Caenorhabditis elegans sec-61 (Yeast SEC homolog)

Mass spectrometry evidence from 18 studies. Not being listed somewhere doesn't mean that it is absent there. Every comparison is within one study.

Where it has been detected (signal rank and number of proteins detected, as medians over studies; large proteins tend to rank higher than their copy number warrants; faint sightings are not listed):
young adult	#190 of 3200 (2 studies, 120 to 260)
whole body	#260 of 4900 (4 studies, 200 to 340)
larva	#340 of 3300 (1 study)
whole organism	#510 of 4100 (4 studies, 200 to 750)
L4 larva	#390 of 1700 (1 study)
germline	#300 of 720 (1 study)
dauer larva	#660 of 3100 (1 study)
whole animal	#680 of 2400 (2 studies, 76 to 1300)

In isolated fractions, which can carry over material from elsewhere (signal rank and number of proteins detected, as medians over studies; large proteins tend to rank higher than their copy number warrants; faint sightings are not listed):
whole animal, insoluble fraction	#280 of 3900 (1 study)
whole animal, polysomes	#590 of 2900 (1 study)

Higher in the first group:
whole daf-2(e1370) mutant Caenorhabditis elegans larvae | L3 larvae (exiting dauer) vs dauer larvae | 2.8-fold (n=3)

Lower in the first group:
whole L1 larvae of Caenorhabditis elegans (wild type N2) | UV-B (60 mJ/cm2, 6 h) vs mock treatment | 2.4-fold (n=5)
whole L1 larvae of Caenorhabditis elegans lin-52(n771) mutants | UV-B (60 mJ/cm2, 6 h) vs mock treatment | 2.3-fold (n=5)
whole adult C. elegans worms | day 5 vs day 1 of adulthood, wild type | 1.7-fold (n=4)
whole adult C. elegans worms | day 15 vs day 1 of adulthood, wild type | 2.1-fold (n=4)
whole adult Caenorhabditis elegans worms fed E. coli HT115 | adult day 12 vs adult day 2, both control RNAi | 2.1-fold (n=5)
whole day 5 adult Caenorhabditis elegans worms | rpn-6 RNAi vs empty vector RNAi | quantified only in Vector RNAi (n=3)

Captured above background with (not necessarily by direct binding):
immunoprecipitates from wild-type Caenorhabditis elegans at day 5 of adulthood | anti-Lys48-linked polyubiquitin IP vs anti-FLAG control IP | quantified only in K48 polyUb IP (n=3)
anti-GFP pull-downs from adult Caenorhabditis elegans | ATG-18::GFP pull-down in wild-type vs N2 without GFP | quantified only in ATG-18 wild-type (n=3)
streptavidin pull-downs from whole-worm lysates of Caenorhabditis elegans | SUTU-7::TurboID pull-down vs rab-3 promoter TurboID control pull-down | 6.9-fold (n=3)